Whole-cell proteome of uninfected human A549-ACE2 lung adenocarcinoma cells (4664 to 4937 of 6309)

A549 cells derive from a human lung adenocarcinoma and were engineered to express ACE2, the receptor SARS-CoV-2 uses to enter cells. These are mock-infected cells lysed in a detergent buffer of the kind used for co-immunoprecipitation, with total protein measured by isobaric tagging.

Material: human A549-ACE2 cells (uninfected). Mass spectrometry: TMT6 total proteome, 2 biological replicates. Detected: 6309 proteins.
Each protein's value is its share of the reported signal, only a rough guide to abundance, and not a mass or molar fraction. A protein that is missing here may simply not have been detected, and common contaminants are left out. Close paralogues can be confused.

rank,symbol,name,share (ppm)
4664,USP22,Ubiquitin carboxyl-terminal hydrolase 22,27
4665,WDR6,tRNA (34-2'-O)-methyltransferase regulator WDR6,27
4666,MUC13,Mucin-13,27
4667,A0A3B3ITX4,Uncharacterized protein,27
4668,FAM120C,Constitutive coactivator of PPAR-gamma-like protein 2,27
4669,TMEM14C,Transmembrane protein 14C,27
4670,DMTN,Dematin,27
4671,RPL26L1,Ribosomal protein uL24-like,27
4672,N4BP1,NEDD4-binding protein 1,27
4673,RBKS,Ribokinase,27
4674,EBAG9,Receptor-binding cancer antigen-expressed on SiSo cells,27
4675,PPP4R3B,Serine/threonine-protein phosphatase 4 regulatory subunit 3B,27
4676,CD276,CD276 antigen,27
4677,SEZ6L2,Seizure 6-like protein 2,27
4678,CTDSP1,Protein-serine/threonine phosphatase,27
4679,TMEM51,Transmembrane protein 51,27
4680,PSMB10,Proteasome subunit beta type-10,27
4681,GTF2H3,General transcription factor IIH subunit 3,27
4682,SBF1,Myotubularin-related protein 5,27
4683,BCR,Breakpoint cluster region protein,27
4684,EXOC6,Exocyst complex component,27
4685,TMEM192,Transmembrane protein 192,27
4686,TAF7,Transcription initiation factor TFIID subunit 7,27
4687,PCLAF,PCNA-associated factor,27
4688,NAGA,Alpha-N-acetylgalactosaminidase,27
4689,RIPK2,Receptor-interacting serine/threonine-protein kinase 2,27
4690,CAMLG,Calcium signal-modulating cyclophilin ligand,27
4691,SIAE,Sialate O-acetylesterase,26
4692,CCNDBP1,Cyclin-D1-binding protein 1,26
4693,SACS,Sacsin,26
4694,TIA1,Nucleolysin TIA-1 isoform p40,26
4695,SYNPO2,Synaptopodin-2,26
4696,TTC38,Tetratricopeptide repeat protein 38,26
4697,WDSUB1,"WD repeat, SAM and U-box domain-containing protein 1",26
4698,AURKB,Aurora kinase,26
4699,USP4,Ubiquitin carboxyl-terminal hydrolase 4,26
4700,AGPAT5,1-acyl-sn-glycerol-3-phosphate acyltransferase epsilon,26
4701,NAGLU,Alpha-N-acetylglucosaminidase,26
4702,UBE2D1,Ubiquitin-conjugating enzyme E2 D1,26
4703,SSU72,RNA polymerase II subunit A C-terminal domain phosphatase SSU72,26
4704,APOBEC3C,DNA dC->dU-editing enzyme APOBEC-3C,26
4705,OSTF1,Osteoclast-stimulating factor 1,26
4706,RAB23,Ras-related protein Rab-23,26
4707,CNTNAP3,Contactin-associated protein-like 3,26
4708,ZCCHC7,Zinc finger CCHC domain-containing protein 7,26
4709,EXOSC1,Exosome complex component CSL4,26
4710,LPCAT4,Lysophospholipid acyltransferase LPCAT4,26
4711,B3GAT3,Galactosylgalactosylxylosylprotein 3-beta-glucuronosyltransferase 3,26
4712,NSL1,Kinetochore-associated protein NSL1 homolog,26
4713,PTPRG,Receptor-type tyrosine-protein phosphatase gamma,26
4714,ANGEL2,Protein angel homolog 2,26
4715,PANK4,4'-phosphopantetheine phosphatase,26
4716,TOR4A,Torsin-4A,26
4717,PPP1R18,PPP1R18,26
4718,TUT7,Terminal uridylyltransferase 7,26
4719,PTPRA,Receptor-type tyrosine-protein phosphatase alpha,26
4720,ZNF830,Zinc finger protein 830,26
4721,TVP23C-CDRT4,Golgi apparatus membrane protein TVP23 homolog,26
4722,CDC34,Ubiquitin-conjugating enzyme E2 R1,26
4723,GABARAP,GABA type A receptor-associated protein,26
4724,TBC1D22A,TBC1 domain family member 22A,26
4725,TRAF7,E3 ubiquitin-protein ligase TRAF7,26
4726,PHIP,PH-interacting protein,26
4727,DGCR8,Microprocessor complex subunit DGCR8,26
4728,TANC2,Protein TANC2,26
4729,MKLN1,Muskelin,26
4730,PPP3CB,Serine/threonine-protein phosphatase 2B catalytic subunit beta isoform,26
4731,MAEA,E3 ubiquitin-protein transferase MAEA,26
4732,TRUB2,"Pseudouridylate synthase TRUB2, mitochondrial",26
4733,UEVLD,Ubiquitin-conjugating enzyme E2 variant 3,26
4734,SIPA1L1,Signal-induced proliferation-associated 1-like protein 1,26
4735,CDR2,Cerebellar degeneration-related protein 2,26
4736,CMSS1,Protein CMSS1,26
4737,GATM,"Glycine amidinotransferase, mitochondrial",26
4738,AMD1,S-adenosylmethionine decarboxylase proenzyme,26
4739,KDM5C,Lysine-specific demethylase 5C,26
4740,METTL17,"Ribosome assembly protein METTL17, mitochondrial",26
4741,DCAF6,DDB1- and CUL4-associated factor 6,26
4742,ATG2A,Autophagy-related protein 2 homolog A,26
4743,TOP3B,DNA topoisomerase,26
4744,STRA6,Receptor for retinol uptake STRA6,26
4745,EIF5A2,Eukaryotic translation initiation factor 5A,26
4746,NEURL4,Neuralized-like protein 4,26
4747,YIPF4,Protein YIPF4,26
4748,UBL4A,Ubiquitin-like protein 4A,26
4749,KCTD10,BTB/POZ domain-containing adapter for CUL3-mediated RhoA degradation protein 3,26
4750,UNC13B,Protein unc-13 homolog B,26
4751,EXOSC4,Exosome complex component RRP41,25
4752,GGNBP2,Gametogenetin-binding protein 2,25
4753,ATN1,Atrophin-1,25
4754,DHRS1,Dehydrogenase/reductase SDR family member 1,25
4755,ATG4B,Cysteine protease,25
4756,RMND1,Required for meiotic nuclear division protein 1 homolog,25
4757,ERGIC2,Endoplasmic reticulum-Golgi intermediate compartment protein 2,25
4758,IVNS1ABP,Influenza virus NS1A-binding protein,25
4759,LSM3,U6 snRNA-associated Sm-like protein LSm3,25
4760,AK6,Adenylate kinase isoenzyme 6,25
4761,INO80,Chromatin-remodeling ATPase INO80,25
4762,NDUFAF1,"Complex I intermediate-associated protein 30, mitochondrial",25
4763,BACC1,Chromosome 17 open reading frame 49,25
4764,CLSPN,Claspin,25
4765,PEX6,Peroxisomal ATPase PEX6,25
4766,VPS51,Vacuolar protein sorting-associated protein 51 homolog,25
4767,WDR77,Methylosome protein WDR77,25
4768,VMA12,Vacuolar ATPase assembly protein VMA12,25
4769,PLAU,Urokinase-type plasminogen activator,25
4770,RPS4Y1,"40S ribosomal protein S4, Y isoform 1",25
4771,ADGRG1,ADGRG1 C-terminal fragment,25
4772,NF1,Neurofibromin,25
4773,CDC20,Cell division cycle protein 20 homolog,25
4774,OXR1,Oxidation resistance protein 1,25
4775,NPC1,NPC intracellular cholesterol transporter 1,25
4776,PFDN4,Prefoldin subunit 4,25
4777,PEX3,Peroxisomal biogenesis factor 3,25
4778,AJUBA,LIM domain-containing protein ajuba,25
4779,WDR13,WD repeat-containing protein 13,25
4780,BET1L,BET1-like protein,25
4781,HLCS,Biotin--protein ligase,25
4782,NUDT4B,Diphosphoinositol polyphosphate phosphohydrolase NUDT4B,25
4783,SARS2,Seryl-tRNA synthetase,25
4784,MAP2K3,Dual specificity mitogen-activated protein kinase kinase 3,25
4785,PEX13,Peroxisomal membrane protein PEX13,25
4786,TFCP2,Alpha-globin transcription factor CP2,25
4787,MRPL42,"39S ribosomal protein L42, mitochondrial",25
4788,PDE6D,"Retinal rod rhodopsin-sensitive cGMP 3',5'-cyclic phosphodiesterase subunit delta",25
4789,SLC23A2,Solute carrier family 23 member 2,25
4790,MAFG,Transcription factor MafG,25
4791,E9PSI1,Transmembrane 9 superfamily member,25
4792,SARNP,SAP domain-containing ribonucleoprotein,25
4793,ZNF148,Zinc finger protein 148,25
4794,SEMA3C,Semaphorin-3C,25
4795,DDX49,Probable ATP-dependent RNA helicase DDX49,25
4796,TWNK,Twinkle mtDNA helicase,25
4797,MFSD5,Molybdate-anion transporter,25
4798,RNF13,E3 ubiquitin-protein ligase RNF13,25
4799,UROD,Uroporphyrinogen decarboxylase,25
4800,NAB2,NGFI-A-binding protein 2,25
4801,SMARCAL1,SWI/SNF-related matrix-associated actin-dependent regulator of chromatin subfamily A-like protein 1,25
4802,PAXIP1,PAX-interacting protein 1,25
4803,MRPL16,Large ribosomal subunit protein uL16m,25
4804,ZHX2,Zinc fingers and homeoboxes protein 2,25
4805,PRKD2,Serine/threonine-protein kinase D2,25
4806,KMT2D,Histone-lysine N-methyltransferase 2D,25
4807,A0A087WV05,c-Myc-binding protein,25
4808,MMTAG2,Multiple myeloma tumor-associated protein 2,24
4809,SLC25A44,Solute carrier family 25 member 44,24
4810,TTC39C,Tetratricopeptide repeat protein 39C,24
4811,ATP9A,Phospholipid-transporting ATPase,24
4812,GPR89A,Golgi pH regulator A,24
4813,SRXN1,Sulfiredoxin-1,24
4814,ENGASE,Cytosolic endo-beta-N-acetylglucosaminidase,24
4815,PCTP,Phosphatidylcholine transfer protein,24
4816,RNGTT,mRNA-capping enzyme,24
4817,DCAKD,Dephospho-CoA kinase domain-containing protein,24
4818,PTBP3,Polypyrimidine tract-binding protein 3,24
4819,DDC,Aromatic-L-amino-acid decarboxylase,24
4820,PTPMT1,Phosphatidylglycerophosphatase and protein-tyrosine phosphatase 1,24
4821,C5orf22,UPF0489 protein C5orf22,24
4822,HELZ,Probable helicase with zinc finger domain,24
4823,UBXN4,UBX domain-containing protein 4,24
4824,ATG101,Autophagy-related protein 101,24
4825,MAP2,Microtubule-associated protein,24
4826,PEAK1,Inactive tyrosine-protein kinase PEAK1,24
4827,PDE4B,"3',5'-cyclic-AMP phosphodiesterase 4B",24
4828,JADE3,Protein Jade-3,24
4829,DYNLRB1,Dynein light chain roadblock-type 1,24
4830,IRAK1,Interleukin-1 receptor-associated kinase 1,24
4831,RABL2A,Rab-like protein 2A,24
4832,RPP30,Ribonuclease P protein subunit p30,24
4833,ATPAF1,ATP synthase mitochondrial F1 complex assembly factor 1,24
4834,LDHAL6A,L-lactate dehydrogenase,24
4835,GATD1,Glutamine amidotransferase-like class 1 domain-containing protein 1,24
4836,ZNF593,Zinc finger protein 593,24
4837,MTM1,Myotubularin,24
4838,MTMR9,Myotubularin-related protein 9,24
4839,ATG2B,Autophagy-related protein 2 homolog B,24
4840,APAF1,Apoptotic protease-activating factor 1,24
4841,UBXN8,UBX domain-containing protein 8,24
4842,TPMT,Thiopurine S-methyltransferase,24
4843,NCAPH2,Condensin-2 complex subunit H2,24
4844,PRUNE1,Exopolyphosphatase PRUNE1,24
4845,CBL,E3 ubiquitin-protein ligase CBL,24
4846,OXNAD1,Oxidoreductase NAD-binding domain-containing protein 1,24
4847,USB1,U6 snRNA phosphodiesterase 1,24
4848,PGS1,CDP-diacylglycerol--glycerol-3-phosphate 3-phosphatidyltransferase,24
4849,AGAP3,"Arf-GAP with GTPase, ANK repeat and PH domain-containing protein 3",24
4850,WWC1,Protein KIBRA,24
4851,STK11IP,Serine/threonine-protein kinase 11-interacting protein,24
4852,AGO1,Protein argonaute-1,24
4853,ERBB2,Receptor tyrosine-protein kinase erbB-2,24
4854,POLR1F,DNA-directed RNA polymerase I subunit RPA43,24
4855,MAP2K7,Dual specificity mitogen-activated protein kinase kinase 7,24
4856,OSBPL2,Oxysterol-binding protein,24
4857,MTR,Methionine synthase,24
4858,TMEM259,Membralin,24
4859,GPATCH2,G patch domain-containing protein 2,24
4860,NOL12,Nucleolar protein 12,24
4861,POLG2,DNA polymerase subunit gamma-2,23
4862,RARS2,"Probable arginine--tRNA ligase, mitochondrial",23
4863,MRPS18B,Small ribosomal subunit protein mS40,23
4864,HEATR6,HEAT repeat-containing protein 6,23
4865,POT1,Protection of telomeres protein 1,23
4866,RALGPS2,Ras-specific guanine nucleotide-releasing factor RalGPS2,23
4867,DCTD,Deoxycytidylate deaminase,23
4868,NRF1,Nuclear respiratory factor 1,23
4869,TARBP2,RISC-loading complex subunit TARBP2,23
4870,MIX23,Coiled-coil domain-containing protein 58,23
4871,MINDY3,Ubiquitin carboxyl-terminal hydrolase MINDY-3,23
4872,TBC1D17,TBC1 domain family member 17,23
4873,CEP250,Centrosome-associated protein CEP250,23
4874,TTC17,Tetratricopeptide repeat protein 17,23
4875,HAUS7,HAUS augmin-like complex subunit 7,23
4876,FRG1,Protein FRG1,23
4877,SEC14L4,SEC14-like protein 4,23
4878,R3HDM1,R3H domain-containing protein 1,23
4879,EEF1AKMT4,EEF1A lysine methyltransferase 4,23
4880,GALT,Galactose-1-phosphate uridylyltransferase,23
4881,SGSH,N-sulphoglucosamine sulphohydrolase,23
4882,ZNF618,Zinc finger protein 618,23
4883,SMTN,Smoothelin,23
4884,CXorf38,Uncharacterized protein CXorf38,23
4885,CTSS,Cathepsin S,23
4886,PHF23,PHD finger protein 23,23
4887,TTL,Tubulin--tyrosine ligase,23
4888,NEK7,Serine/threonine-protein kinase Nek7,23
4889,PSMG2,Proteasome assembly chaperone 2,23
4890,RNF2,E3 ubiquitin-protein ligase RING2,23
4891,SYNGR2,Synaptogyrin-2,23
4892,FLAD1,FAD synthase,23
4893,OGFOD2,2-oxoglutarate and iron-dependent oxygenase domain-containing protein 2,23
4894,RAB5B,Ras-related protein Rab-5B,23
4895,PDPK1,3-phosphoinositide-dependent protein kinase 1,23
4896,ATL1,Atlastin-1,23
4897,SUFU,Suppressor of fused homolog,23
4898,DCAF10,DDB1- and CUL4-associated factor 10,23
4899,VPS13B,Intermembrane lipid transfer protein VPS13B,23
4900,ATP5F1D,"ATP synthase F(1) complex subunit delta, mitochondrial",23
4901,NUDT19,Acyl-coenzyme A diphosphatase NUDT19,23
4902,TMEM201,Transmembrane protein 201,23
4903,AP4M1,AP-4 complex subunit mu-1,23
4904,ZNF346,Zinc finger protein 346,22
4905,SCML2,Sex comb on midleg-like protein 2,22
4906,NR2C2,Nuclear receptor subfamily 2 group C member 2,22
4907,IFT56,Intraflagellar transport protein 56,22
4908,FKRP,Ribitol 5-phosphate transferase FKRP,22
4909,COX7C,Cytochrome c oxidase polypeptide VIIc,22
4910,ING1,Inhibitor of growth protein,22
4911,ADGRL2,Adhesion G protein-coupled receptor L2,22
4912,CD81,Tetraspanin,22
4913,TNFAIP8,Tumor necrosis factor alpha-induced protein 8,22
4914,PUM2,Pumilio homolog 2,22
4915,SCFD2,Sec1 family domain-containing protein 2,22
4916,MIDEAS,Mitotic deacetylase-associated SANT domain protein,22
4917,TLE1,Transducin-like enhancer protein 1,22
4918,MT-ND4,NADH-ubiquinone oxidoreductase chain 4,22
4919,LRCH4,Leucine-rich repeat and calponin homology domain-containing protein 4,22
4920,NAT1,Arylamine N-acetyltransferase,22
4921,CRYM,Ketimine reductase mu-crystallin,22
4922,PTDSS2,Phosphatidylserine synthase 2,22
4923,DUS1L,tRNA-dihydrouridine(16/17) synthase,22
4924,RERE,Arginine-glutamic acid dipeptide repeats protein,22
4925,PTAR1,Protein prenyltransferase alpha subunit repeat-containing protein 1,22
4926,RHOB,Rho-related GTP-binding protein RhoB,22
4927,HDHD2,Haloacid dehalogenase-like hydrolase domain-containing protein 2,22
4928,PITPNM1,Membrane-associated phosphatidylinositol transfer protein 1,22
4929,ITFG1,T-cell immunomodulatory protein,22
4930,TMEM161A,Transmembrane protein 161A,22
4931,ESS2,Splicing factor ESS-2 homolog,22
4932,TBCC,Tubulin-specific chaperone C,22
4933,RNF123,E3 ubiquitin-protein ligase RNF123,22
4934,FARP1,"FERM, ARHGEF and pleckstrin domain-containing protein 1",22
4935,KBTBD4,Kelch repeat and BTB domain-containing protein 4,22
4936,ACOT11,Acyl-coenzyme A thioesterase 11,22
4937,HHEX,Hematopoietically-expressed homeobox protein HHEX,22